**alb2 (Albumin 2), Salmo salar**

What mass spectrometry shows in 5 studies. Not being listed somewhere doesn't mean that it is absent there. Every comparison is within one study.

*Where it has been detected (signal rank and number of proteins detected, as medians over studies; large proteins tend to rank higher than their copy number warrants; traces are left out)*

- blood serum | #2 of 440 (1 study)
- skin mucus | #9 of 860 (1 study)
- coelomic fluid | #11 of 680 (1 study)
- cerebellum | #50 of 9300 (1 study)
- optic tectum | #55 of 9400 (1 study)
- medulla oblongata | #61 of 9100 (1 study)
- blood plasma | #43 of 370 (1 study)